**SKA1 – Spindle and kinetochore associated complex subunit 1 in Chlorocebus sabaeus [A0A0D9RZQ6]**

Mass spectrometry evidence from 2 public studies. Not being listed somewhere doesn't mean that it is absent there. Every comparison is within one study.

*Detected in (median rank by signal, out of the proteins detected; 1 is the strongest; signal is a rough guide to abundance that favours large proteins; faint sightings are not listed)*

* Vero E6 cells — no. 3600 of 6100 (1 study)
* Vero E6 cells (Chlorocebus sabaeus with Severe acute respiratory syndrome coronavirus 2) — no. 4000 of 6100 (1 study)
* COS-7 cells — no. 4800 of 7900 (1 study)